**Lipids of plasma VLDL size-exclusion fractions from mice carrying wild-type human PNPLA3**

Plasma from mice in which the mouse PNPLA3 gene was replaced by wild-type human PNPLA3 was separated by size-exclusion chromatography, and the fractions holding very-low-density lipoprotein were extracted and profiled by LC-MS lipidomics. PNPLA3 is a lipid droplet-associated lipase expressed in liver. Its common I148M variant raises the risk of steatotic liver disease and is thought to impair hepatic secretion of apoB-containing VLDL. These wild-type animals are the reference for that variant.

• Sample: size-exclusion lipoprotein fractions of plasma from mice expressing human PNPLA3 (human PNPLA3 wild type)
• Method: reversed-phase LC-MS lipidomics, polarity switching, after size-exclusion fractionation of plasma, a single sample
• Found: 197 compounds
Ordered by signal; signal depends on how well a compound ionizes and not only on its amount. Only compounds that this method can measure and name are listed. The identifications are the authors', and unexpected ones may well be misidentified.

| rank | metabolite |
| --- | --- |
| 1 | PC 16:0/18:2 |
| 2 | TG 16:1_18:1_18:1 |
| 3 | PC 16:0/22:6 |
| 4 | PC 16:0/20:4 |
| 5 | TG 16:0_18:1_18:1 |
| 6 | TG 16:0_18:2_18:2 |
| 7 | PC 18:0/18:2 |
| 8 | PC 16:0/18:1 |
| 9 | PC 18:0/20:4 |
| 10 | TG 18:1_18:2_18:2 |
| 11 | TG 18:1/18:1/18:2 |
| 12 | LPC 16:0 |
| 13 | CE 20:4 |
| 14 | LPC 18:0 |
| 15 | TG 18:1_18:1_18:1 |
| 16 | TG 16:0_16:0_18:2 |
| 17 | TG 16:0_18:2_22:6 |
| 18 | PC 18:1/18:2 |
| 19 | TG 16:0_18:1_22:6 |
| 20 | TG 16:0_16:1_18:2 |
| 21 | CE 18:2 |
| 22 | PC 18:1/20:4 |
| 23 | TG 16:0_16:0_18:1 |
| 24 | TG 16:0_18:2_20:4 |
| 25 | PC 18:1/22:6 |
| 26 | TG 18:0_18:1_18:2 |
| 27 | PC 16:0/20:3 |
| 28 | TG 56:6 |
| 29 | TG 18:1/18:2/22:6 |
| 30 | TG 18:1/18:2/20:4 |
| 31 | TG 18:2_18:2_18:2 |
| 32 | TG 16:1_18:1_18:2 |
| 33 | TG 16:0_18:1_20:4 |
| 34 | TG 16:0_16:1_18:1 |
| 35 | TG 16:0_18:0_18:2 |
| 36 | TG 18:0_18:2_18:2 |
| 37 | SM 34:1 |
| 38 | CE 22:6 |
| 39 | PC 18:0/18:1 |
| 40 | TG 16:0_18:2_18:3 |
| 41 | SM 42:2 |
| 42 | PC 18:0/20:3 |
| 43 | TG 18:1_18:1_22:6 |
| 44 | TG 58:10 |
| 45 | TG 16:1_18:2_18:2 |
| 46 | LPC 18:1 |
| 47 | PC 16:0/16:0 |
| 48 | TG 49:2 |
| 49 | LPC 18:2 |
| 50 | TG 16:0_18:1_20:1 |
| 51 | TG 56:4 |
| 52 | TG 16:0_18:0_18:1 |
| 53 | PC 18:1/18:1 |
| 54 | PC 16:1_18:2 |
| 55 | TG 18:1_18:2_20:1 |
| 56 | PC 18:2/18:2 |
| 57 | TG 18:2_18:2_20:1 |
| 58 | SM 40:1 |
| 59 | PC 18:2/20:4 |
| 60 | TG 18:1_18:1_22:5 |
| 61 | TG 18:0_18:1_20:4 |
| 62 | PC 16:0/16:1 |
| 63 | TG 16:0_16:0_16:0 |
| 64 | TG 18:1_18:2_20:5 |
| 65 | TG 56:3 |
| 66 | TG 16:0_18:2_20:5 |
| 67 | TG 16:0_16:0_22:6 |
| 68 | TG 18:2_18:2_20:4 |
| 69 | TG 14:0_16:0_18:1 |
| 70 | LPC 20:4 |
| 71 | TG 16:0_17:1_18:2 |
| 72 | SM 42:3 |
| 73 | PC 17:0/18:2 |
| 74 | TG 52:6 |
| 75 | TG 18:0_18:2_22:6 |
| 76 | PI 18:0_20:4 |
| 77 | SM 42:1 |
| 78 | TG 16:0_18:1_22:4 |
| 79 | CE 18:1 |
| 80 | TG 14:0_16:0_18:2 |
| 81 | PC O-16:0/20:4 |
| 82 | PE 16:0/22:6 |
| 83 | TG 16:0_18:2_19:1 |
| 84 | TG 16:0_16:0_18:0 |
| 85 | TG 16:1/16:1/18:2 |
| 86 | TG 16:0_17:1_18:1 |
| 87 | TG 16:1_18:2_20:4 |
| 88 | TG 53:2 |
| 89 | TG 16:0_18:0_20:4 |
| 90 | PC P-18:0/20:4 |
| 91 | TG 58:11 |
| 92 | TG 16:1_18:2_22:6 |
| 93 | SM 40:2 |
| 94 | PC 17:0/20:4 |
| 95 | PC 16:0/20:5 |
| 96 | TG 16:0_16:1_22:6 |
| 97 | PC 16:0/18:3 |
| 98 | TG 58:6 |
| 99 | TG 18:0_18:1_22:6 |
| 100 | TG 18:1/18:2/22:5 |
| 101 | TG 14:1_16:1_18:2 |
| 102 | TG 16:0_22:3_22:6 |
| 103 | TG 17:1_18:1_18:2 |
| 104 | TG 16:0_18:2_20:0 |
| 105 | TG 18:2_18:2_18:3 |
| 106 | PC 16:0/18:0 |
| 107 | TG 16:0_18:0_20:1 |
| 108 | PC 16:0/22:5 |
| 109 | CE 20:3 |
| 110 | PC 16:1/20:4 |
| 111 | TG 54:8 |
| 112 | PE 18:0/20:4 |
| 113 | SM 34:2 |
| 114 | TG 16:0_16:0_18:3 |
| 115 | TG 14:0_16:1_18:1 |
| 116 | TG 16:0_17:0_18:1 |
| 117 | TG 56:2 |
| 118 | TG 18:2_18:2_20:5 |
| 119 | TG 49:1 |
| 120 | SM 36:1 |
| 121 | TG 16:0_18:0_22:6 |
| 122 | TG 17:1_18:1_18:1 |
| 123 | TG 16:1/17:1/18:2 |
| 124 | PE P-16:0/22:6 |
| 125 | PC 17:1_18:1 |
| 126 | TG 16:0_17:0_18:2 |
| 127 | TG 17:0_18:2_18:2 |
| 128 | TG 16:0_16:1_17:0 |
| 129 | TG 16:0_18:0_18:0 |
| 130 | TG 58:4 |
| 131 | TG 14:0_16:1_18:2 |
| 132 | TG 53:5 |
| 133 | TG 50:5 |
| 134 | CE 20:5 |
| 135 | TG 60:8 |
| 136 | PE P-18:0/22:6 |
| 137 | PE O-18:0/22:6 |
| 138 | SM 38:1 |
| 139 | TG 52:7 |
| 140 | TG 18:1_18:2_19:1 |
| 141 | SM 36:2 |
| 142 | PE 16:0/20:4 |
| 143 | LPC 16:1 |
| 144 | PE 18:1/20:4 |
| 145 | PE 18:0/18:2 |
| 146 | TG 14:0_16:0_16:1 |
| 147 | TG 18:2_18:2_22:1 |
| 148 | LPC 17:0 |
| 149 | CE 22:5 |
| 150 | TG 12:0_16:0_18:2 |
| 151 | CE 18:3 |
| 152 | TG 58:5 |
| 153 | LPC 20:3 |
| 154 | TG 49:3 |
| 155 | TG 14:0_15:0_20:0 |
| 156 | TG 14:0_16:0_20:4 |
| 157 | TG 48:4 |
| 158 | TG 16:0_20:0_20:1 |
| 159 | TG 15:0_16:0_16:1 |
| 160 | TG 56:10 |
| 161 | LPE 22:6 |
| 162 | PE O-16:0/20:4 |
| 163 | TG 14:0_16:0_16:0 |
| 164 | PI 16:0_20:4 |
| 165 | PE P-16:0/20:4 |
| 166 | LPC 19:0 |
| 167 | PE P-18:0/20:4 |
| 168 | LPC 20:1 |
| 169 | TG 16:0_18:0_20:0 |
| 170 | TG 18:2_18:2_19:1 |
| 171 | CE 16:1 |
| 172 | TG 16:1_17:1_18:1 |
| 173 | TG 14:1_16:0_18:2 |
| 174 | LPC 20:0 |
| 175 | TG 16:0_16:1_20:4 |
| 176 | PE O-20:0_20:4 |
| 177 | TG 47:2 |
| 178 | TG 18:1_18:1_22:1 |
| 179 | TG 16:0_18:2_22:0 |
| 180 | TG 16:0_16:0_19:0 |
| 181 | TG 18:1_20:0_20:1 |
| 182 | LPE 20:4 |
| 183 | PI 18:1_20:4 |
| 184 | Cer 18:2;O2/24:0 |
| 185 | LPE 18:0 |
| 186 | Cer 18:1;O2/24:0 |
| 187 | LPE 16:0 |
| 188 | TG 16:0_16:0_17:0 |
| 189 | TG 50:6 |
| 190 | LPC 20:2 |
| 191 | TG 16:0_18:2_24:0 |
| 192 | LPE 18:2 |
| 193 | LPC 17:1 |
| 194 | LPC 18:3 |
| 195 | HexCer 18:1;O2/16:0 |
| 196 | TG 16:0_17:0_18:0 |
| 197 | LPC 14:0 |

Triacylglycerols and phosphatidylcholines dominate the most intense species, as expected for a triglyceride-rich particle wrapped in a phospholipid monolayer, with palmitate, oleate and linoleate the most common chains. Cholesteryl esters, sphingomyelins and lysophosphatidylcholines make up most of the remainder. Signal intensities differ in ionization efficiency between lipid classes, so ranks are comparable within a class more reliably than across classes, and the collected fractions may overlap partly with neighbouring lipoprotein sizes.